Irf6 (Interferon regulatory factor 6), Rattus norvegicus [D4AAV0]

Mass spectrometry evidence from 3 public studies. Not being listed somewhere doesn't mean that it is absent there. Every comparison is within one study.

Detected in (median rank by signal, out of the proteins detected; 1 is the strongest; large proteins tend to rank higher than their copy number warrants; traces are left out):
* cultured neuronal cells  #2300 of 6300 (1 study)
* INS-1E cells  #3100 of 10000 (1 study)
* prostate  #2600 of 3900 (1 study)

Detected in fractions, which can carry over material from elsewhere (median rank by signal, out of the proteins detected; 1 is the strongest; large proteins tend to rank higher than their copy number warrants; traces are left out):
* INS-1E cells, cytoplasm  #1700 of 6800 (1 study)

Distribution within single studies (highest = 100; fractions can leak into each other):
* fractions of INS-1E cells: cytoplasm 100, whole 40, membranes 5

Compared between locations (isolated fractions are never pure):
* cytoplasm vs total lysate — Rattus norvegicus INS-1E cells — 1.9-fold higher (n=3)
* membrane fraction vs total lysate — Rattus norvegicus INS-1E cells — 9.3-fold lower (n=3)